## Chlorocebus sabaeus HNRNPC, Heterogeneous nuclear ribonucleoprotein C (C1/C2)

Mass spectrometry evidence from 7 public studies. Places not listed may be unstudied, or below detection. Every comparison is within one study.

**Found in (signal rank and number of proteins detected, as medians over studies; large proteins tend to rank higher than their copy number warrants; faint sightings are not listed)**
COS-7 cells; no. 110 of 7900 (1 study)
Vero E6 cells (Chlorocebus sabaeus with Severe acute respiratory syndrome coronavirus 2); no. 120 of 2900 (6 studies, 54 to 550)
Vero E6 cells; no. 320 of 5100 (2 studies, 91 to 550)